Title: GID12, GID complex associated protein 12 in Saccharomyces cerevisiae

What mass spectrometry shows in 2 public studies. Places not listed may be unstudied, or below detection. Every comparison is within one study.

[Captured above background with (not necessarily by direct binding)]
- anti-HA pull-downs from Saccharomyces cerevisiae cells grown on glucose | HA-Gid1 pull-down vs untagged control, cells grown on glucose | quantified only in Gid1 glucose (n=4)
- anti-HA pull-downs from Saccharomyces cerevisiae cells grown on glucose | HA-Gid7 pull-down vs untagged control, cells grown on glucose | quantified only in Gid7 glucose (n=4)
- anti-HA pull-downs from Saccharomyces cerevisiae cells grown on ethanol | HA-Gid1 pull-down vs untagged control, cells grown on ethanol | quantified only in Gid1 ethanol (n=4)
- anti-HA pull-downs from Saccharomyces cerevisiae cells grown on ethanol | HA-Gid7 pull-down vs untagged control, cells grown on ethanol | quantified only in Gid7 ethanol (n=4)

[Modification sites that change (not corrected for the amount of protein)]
- S405 phosphorylation (Q12027): Saccharomyces cerevisiae cells grown in synthetic dextrose complete medium | rapamycin for 1 h vs untreated, in npr1 deletion cells | 1.6× lower (n=3)